== ATE1, Arginyl-tRNA--protein transferase 1 in Homo sapiens [O95260] (entries 1 to 223 of 446) ==

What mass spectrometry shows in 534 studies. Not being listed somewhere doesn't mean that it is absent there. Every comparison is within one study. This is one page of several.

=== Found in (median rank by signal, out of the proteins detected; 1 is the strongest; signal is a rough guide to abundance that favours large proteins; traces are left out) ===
- A549-ACE2 cells (Homo sapiens with Severe acute respiratory syndrome-related coronavirus)	rank 390 of 5700 (1 study)
- LN-18 cells	rank 600 of 2300 (1 study)
- GSC456 glioblastoma stem cells	rank 1300 of 7000 (1 study)
- dermal lymphatic endothelial cells	rank 1000 of 4600 (1 study)
- platelets	rank 990 of 3500 (5 studies, 600 to 1200)
- A549-ACE2 cells (Homo sapiens with Severe acute respiratory syndrome coronavirus 2)	rank 1500 of 6000 (2 studies, 370 to 2600)
- NCI-H929 cells	rank 1800 of 8500 (1 study)
- blood platelets	rank 980 of 2600 (4 studies, 780 to 1300)
- A549-ACE2 cells	rank 1500 of 6000 (2 studies, 410 to 2700)
- adipose-derived stem cells	rank 1100 of 3100 (1 study)
- C3A cells	rank 1200 of 3400 (1 study)
- frontal lobe	rank 1100 of 3000 (1 study)
- HEK293T cells (Homo sapiens with Severe acute respiratory syndrome coronavirus 2)	rank 1600 of 5200 (1 study)
- HFF-1 cells (Homo sapiens with Monkeypox virus)	rank 1200 of 3000 (1 study)
- perirhinal cortex	rank 1500 of 4900 (1 study)
- myotubes	rank 1600 of 4800 (1 study)
- A549 cells (Homo sapiens with Influenza B virus)	rank 1600 of 5300 (1 study)
- mammary epithelial and breast cancer cell lines	rank 1500 of 4300 (1 study)
- HFFF-TERT fibroblasts (Homo sapiens with human cytomegalovirus)	rank 1800 of 5800 (1 study)
- HCCLM3 cells	rank 1800 of 5800 (1 study)
- blood	rank 1400 of 3400 (1 study)
- KM12SM cells	rank 2000 of 6700 (1 study)
- colon cancer cells	rank 1900 of 6100 (1 study)
- ovarian clear cell carcinoma cells	rank 1900 of 6100 (1 study)
- LM2 cells	rank 2100 of 7400 (1 study)
- GP2d cells	rank 2000 of 6700 (1 study)
- heart left ventricle	rank 1900 of 5500 (3 studies, 1300 to 2600)
- HPAC cells	rank 2000 of 6100 (1 study)
- cartilage chondrocytes	rank 1400 of 3100 (1 study)
- iPSC-derived cortical neurons	rank 1800 of 4600 (1 study)
- iPSC-derived retinal pigment epithelium	rank 2200 of 7600 (1 study)
- NALM-6 cells	rank 2300 of 8100 (1 study)
- peripheral blood leukemia cells	rank 2000 of 5600 (3 studies, 1900 to 3800)
- RC-K8 cells	rank 2300 of 7800 (1 study)
- right atrium	rank 1900 of 5200 (2 studies, 1600 to 2200)
- differentiated neural progenitor cells	rank 2100 of 5900 (1 study)
- hippocampus	rank 2000 of 5300 (1 study)
- dental pulp stem cells	rank 1800 of 4400 (1 study)
- CA1 region of hippocampus	rank 2000 of 5300 (1 study)
- MRC-5 cells	rank 2100 of 5900 (1 study)
- brain	rank 2200 of 6300 (1 study)
- HFFF2 cells	rank 2200 of 6700 (1 study)
- MRC-5 cells (Homo sapiens with Simian adenovirus Y25 with Severe acute respiratory syndrome coronavirus 2)	rank 2100 of 5900 (1 study)
- A549 cells (Homo sapiens with Simian adenovirus Y25 with Severe acute respiratory syndrome coronavirus 2)	rank 2200 of 6400 (1 study)
- left ventricle myocardium	rank 1400 of 2700 (1 study)
- SW620 cells	rank 2300 of 6800 (3 studies, 450 to 3800)
- PANC-1 cells	rank 2500 of 7800 (3 studies, 2400 to 3400)
- A549 cells (Homo sapiens with Influenza A virus)	rank 2600 of 8600 (3 studies, 2500 to 4500)
- articular chondrocytes	rank 2400 of 7200 (1 study)
- HFF-1 cells	rank 2100 of 5400 (3 studies, 1200 to 5300)
- KM12C cells	rank 2400 of 6800 (1 study)
- testis	rank 2200 of 5700 (1 study)
- peripheral blood mononuclear cells	rank 2300 of 6300 (3 studies, 1600 to 2300)
- KM12L4a cells	rank 2200 of 5600 (1 study)
- metastatic pancreatic ductal adenocarcinoma tumor	rank 2400 of 7000 (1 study)
- HT-1080 cells	rank 2700 of 8200 (3 studies, 2600 to 4100)
- Caco-2 cells	rank 2100 of 5200 (5 studies, 410 to 3600)
- right ventricle myocardium	rank 1500 of 2600 (1 study)
- H1792 cells	rank 1600 of 2900 (1 study)
- cultured breast cell line	rank 2500 of 6900 (1 study)
- MAST109 cells	rank 2900 of 8700 (1 study)
- D283 Med cells	rank 3000 of 9600 (1 study)
- HFFF2 cells (Homo sapiens with Human betaherpesvirus 5)	rank 2600 of 6800 (1 study)
- OVCAR-8 cells	rank 2500 of 6600 (1 study)
- RCC4 cells	rank 2500 of 6300 (1 study)
- coronary artery endothelial cells	rank 2200 of 4800 (1 study)
- cerebral organoids	rank 2600 of 7200 (4 studies, 2100 to 3500)
- cancer cell lines	rank 2700 of 7300 (1 study)
- spleen	rank 1800 of 3200 (1 study)
- A549-hACE2 cells	rank 2600 of 6700 (1 study)
- colorectal cancer organoids	rank 2500 of 6400 (1 study)
- MDA-MB-231-LM2 cells	rank 2400 of 5600 (1 study)
- A549-hACE2 cells (Homo sapiens with Severe acute respiratory syndrome coronavirus 2)	rank 2600 of 6700 (1 study)
- white matter	rank 2600 of 6900 (1 study)
- OECM-1 cells	rank 2600 of 6700 (1 study)
- iPSC-derived neuronal cells	rank 2800 of 7600 (1 study)
- left atrium	rank 2300 of 5300 (1 study)
- renal proximal tubular epithelial cells	rank 2800 of 7500 (1 study)
- retinal pigment epithelium	rank 2700 of 7100 (1 study)
- SNU-C5 cells (Homo sapiens with Escherichia coli)	rank 3100 of 9100 (1 study)
- SEM cells	rank 2900 of 8100 (1 study)
- renal proximal tubular epithelial cells (Homo sapiens with BK polyomavirus)	rank 2800 of 7500 (1 study)
- memory T cells	rank 2400 of 5500 (1 study)
- NB1 cells	rank 3000 of 8300 (2 studies, 1500 to 4600)
- cardiac organoids	rank 2700 of 6600 (1 study)
- HFFF-TERT fibroblasts (Homo sapiens with Human betaherpesvirus 5)	rank 2900 of 7800 (1 study)
- CD34+ hematopoietic stem/progenitor cells	rank 2800 of 7000 (1 study)
- TT cells	rank 3000 of 8100 (1 study)
- IMR-90 cells	rank 2900 of 7500 (1 study)
- pancreatic cancer cells	rank 2800 of 7000 (2 studies, 1100 to 4500)
- iPSC-derived neural cells	rank 3100 of 8300 (1 study)
- skeletal muscle	rank 2300 of 4700 (3 studies, 2000 to 2600)
- adrenal medulla	rank 1700 of 2400 (1 study)
- SUM159PT cells	rank 2600 of 6000 (4 studies, 1900 to 4200)
- JJN-3 cells	rank 3100 of 8400 (1 study)
- VCaP cells	rank 2900 of 7100 (1 study)
- K029A cells	rank 2800 of 6600 (1 study)
- low-grade serous ovarian cancer cells	rank 2000 of 3400 (1 study)
- Caco-2 cells (Homo sapiens with Severe acute respiratory syndrome coronavirus 2)	rank 2400 of 5100 (4 studies, 2100 to 3600)
- SNU-C5 cells	rank 3100 of 8000 (1 study)
- luminal progenitor cells	rank 2600 of 5800 (1 study)
- A375R cells	rank 2600 of 5600 (1 study)
- neutrophils	rank 1900 of 3100 (4 studies, 1300 to 2100)
- CD4+CCR6+ T cells	rank 2400 of 5000 (1 study)
- mature monocyte-derived dendritic cells (Homo sapiens with human herpesvirus 2)	rank 2100 of 3800 (1 study)
- UPMM2 cells	rank 1900 of 3000 (1 study)
- kidney organoids	rank 2300 of 4200 (1 study)
- skin	rank 2500 of 5200 (1 study)
- Capan-2 cells	rank 2500 of 4900 (1 study)
- A549 cells	rank 2800 of 6500 (23 studies, middle half 2100 to 3100)
- MNT-1 cells	rank 2700 of 5800 (2 studies, 2500 to 2900)
- iPSC-derived neurons	rank 2900 of 6900 (5 studies, 2600 to 5100)
- choroid plexus organoids	rank 2800 of 6300 (1 study)
- KCNR cells	rank 3300 of 8700 (1 study)
- LS174T cells	rank 2800 of 6000 (1 study)
- HepAD38 cells	rank 2400 of 4400 (1 study)
- urothelial cells	rank 3100 of 7500 (1 study)
- HepG2 cells	rank 3000 of 7000 (16 studies, middle half 2500 to 3500)
- mammary xenograft tumor (Homo sapiens with Mus musculus)	rank 3200 of 8100 (1 study)
- UPMM3 cells	rank 2000 of 3200 (1 study)
- lentoid bodies	rank 3400 of 8700 (1 study)
- left ventricle	rank 2600 of 5000 (5 studies, 2300 to 3300)
- urothelial cells (Homo sapiens with BK polyomavirus)	rank 3100 of 7500 (1 study)
- microglia	rank 3100 of 7200 (1 study)
- PSN1 cells	rank 3400 of 8900 (1 study)
- UPMD2 cells	rank 2000 of 3200 (1 study)
- LS180 cells	rank 3800 of 11000 (1 study)
- TEX cells	rank 3000 of 6800 (1 study)
- keratinocytes	rank 2600 of 4900 (1 study)
- stem cell-derived cardiomyocyte aggregates	rank 2300 of 4000 (1 study)
- AsPC-1 cells	rank 2700 of 5300 (2 studies, 2400 to 3000)
- low-density neutrophils	rank 2100 of 3200 (1 study)
- COR-L24 cells	rank 3400 of 8500 (1 study)
- occipital artery	rank 2400 of 4200 (1 study)
- 22Rv1 cells	rank 3100 of 7000 (2 studies, 1900 to 4300)
- MOLT-4 cells	rank 2900 of 6100 (1 study)
- liver spheroids	rank 2900 of 5900 (1 study)
- NCI-H1568 cells	rank 3200 of 7200 (1 study)
- lymphoma cell lines	rank 3600 of 9100 (1 study)
- mature monocyte-derived dendritic cells (Homo sapiens with human herpesvirus 1)	rank 2300 of 3800 (1 study)
- H1299 cells	rank 3300 of 7500 (2 studies, 2800 to 3900)
- mesenchymal stem cells	rank 3200 of 6900 (2 studies, 2900 to 3500)
- lung	rank 3300 of 7300 (4 studies, 2900 to 4600)
- SK-N-BE(2) cells	rank 3100 of 6600 (2 studies, 2900 to 3300)
- bone marrow plasma cells	rank 3000 of 5900 (1 study)
- Hs 578T cells	rank 2900 of 5500 (1 study)
- A375 cells	rank 3000 of 5900 (10 studies, middle half 2400 to 3300)
- HCT116 cells	rank 3000 of 6100 (20 studies, middle half 2700 to 3600)
- SK-BR-3 cells	rank 2900 of 5600 (1 study)
- MDA-MB-468 cells	rank 3500 of 8200 (2 studies, 3200 to 3900)
- dermal fibroblasts	rank 3000 of 5700 (4 studies, 1800 to 4400)
- hESC-derived organoids	rank 3300 of 7200 (1 study)
- kidney tubular epithelial cells	rank 3800 of 9200 (1 study)
- Ewing sarcoma xenograft tumors (Homo sapiens with Mus musculus)	rank 3000 of 5600 (1 study)
- blood neutrophils	rank 2500 of 4100 (3 studies, 2000 to 2600)
- VL-17A cells	rank 3100 of 6100 (1 study)
- liver	rank 3000 of 5600 (7 studies, 2700 to 4200)
- SK-OV-3 cells	rank 2500 of 3900 (1 study)
- MDA-MB-231 cells	rank 3100 of 6100 (14 studies, middle half 2500 to 4100)
- THP-1 macrophages	rank 3200 of 6300 (2 studies, 2400 to 4000)
- OV81.2 cells	rank 3400 of 7200 (1 study)
- A2780 cells	rank 3500 of 7600 (2 studies, 3200 to 3800)
- HaCaT cells	rank 3700 of 8400 (3 studies, 3700 to 5300)
- MIA PaCa-2 cells	rank 3200 of 6500 (6 studies, 2900 to 5500)
- synovial membrane	rank 3400 of 7000 (1 study)
- RKO cells	rank 3400 of 7000 (5 studies, 2300 to 4500)
- hTERT RPE-1 cells	rank 3600 of 7800 (2 studies, 3200 to 4000)
- ARPE-19 cells	rank 3700 of 8300 (1 study)
- soleus muscle	rank 2400 of 3600 (1 study)
- HCT-15 cells	rank 3000 of 5400 (1 study)
- midbrain organoids	rank 3200 of 6300 (1 study)
- synovial fibroblasts	rank 3200 of 6000 (1 study)
- KBM-7 cells	rank 3500 of 7500 (1 study)
- colon	rank 3100 of 5600 (2 studies, 2900 to 3200)
- U-87 MG cells	rank 3500 of 7400 (1 study)
- HEK293 cells	rank 3400 of 7100 (25 studies, middle half 2900 to 4300)
- pancreatic tumor	rank 3700 of 8200 (2 studies, 3300 to 4200)
- cerebral cortex	rank 3200 of 6200 (2 studies, 2800 to 3700)
- embryonic stem cells	rank 3900 of 9000 (3 studies, 3200 to 5600)
- intermediate monocytes	rank 2600 of 4100 (1 study)
- cerebellum	rank 2600 of 3900 (1 study)
- Huh7 cells	rank 3500 of 7200 (7 studies, 1200 to 4900)
- HLE-B3 cells	rank 2800 of 4600 (1 study)
- T-ALL cells	rank 3600 of 7500 (1 study)
- iPSC-derived myoblasts	rank 3100 of 5700 (1 study)
- HMy2.C1R cells	rank 3700 of 7700 (1 study)
- Mast97 cells	rank 3900 of 8700 (1 study)
- OCI-Ly1 cells	rank 3700 of 7900 (1 study)
- HPNE cells	rank 2900 of 4900 (1 study)
- Jurkat cells	rank 3500 of 7100 (10 studies, middle half 2800 to 4400)
- MelJuSo cells	rank 3400 of 6700 (1 study)
- mesangial cells	rank 3500 of 6800 (1 study)
- SK-MEL-28 cells	rank 4400 of 11000 (1 study)
- 143B cells	rank 2800 of 4500 (1 study)
- right atrial appendage	rank 2700 of 3900 (1 study)
- 1BR3-hTERT cells	rank 3600 of 7400 (1 study)
- endothelial colony forming cells	rank 3900 of 8300 (1 study)
- SK-N-BE(2) cells (Homo sapiens with Human alphaherpesvirus 3)	rank 3200 of 5600 (1 study)
- LNCaP cells	rank 3400 of 6400 (4 studies, 2200 to 3900)
- QBI-293 cells	rank 3600 of 7000 (1 study)
- mobilized peripheral blood CD34+ cells	rank 3900 of 8300 (1 study)
- HFFF-TERT fibroblasts	rank 3500 of 6900 (2 studies, 3400 to 3700)
- T cells	rank 2900 of 4700 (2 studies, 2500 to 3400)
- leukemic stem/progenitor cells	rank 3800 of 7800 (1 study)
- naive T cells	rank 3200 of 5400 (1 study)
- TIG-3 cells	rank 3500 of 6700 (1 study)
- AML cells	rank 3400 of 6200 (2 studies, 2200 to 4600)
- prefrontal cortex	rank 4000 of 8500 (1 study)
- U2OS cells	rank 3600 of 7000 (10 studies, middle half 2600 to 4500)
- NCI-H660 cells	rank 4200 of 9500 (1 study)
- HPAF-II cells	rank 3000 of 4900 (1 study)
- SNU-423 cells	rank 3500 of 6600 (1 study)
- PC-3 cells	rank 3800 of 7600 (3 studies, 3500 to 5000)
- DAOY cells	rank 3700 of 7000 (1 study)
- myocardium	rank 3400 of 6000 (1 study)
- ERα-CALUX cells	rank 3000 of 4700 (1 study)
- skin fibroblasts	rank 3200 of 5100 (4 studies, 2300 to 5000)
- Kasumi-1 cells	rank 3100 of 5000 (2 studies, 2500 to 3800)
- DLD-1 cells	rank 3900 of 7800 (4 studies, 2900 to 5600)
- Flp-In T-REx 293 cells	rank 4000 of 8300 (1 study)
- NCI-H2030 cells	rank 3300 of 5600 (2 studies, 3300 to 3400)
- SK-N-SH cells (Homo sapiens with Severe acute respiratory syndrome coronavirus 2)	rank 3000 of 4600 (1 study)
- iPSC-derived astrocytes (Homo sapiens with JC polyomavirus)	rank 3900 of 7600 (1 study)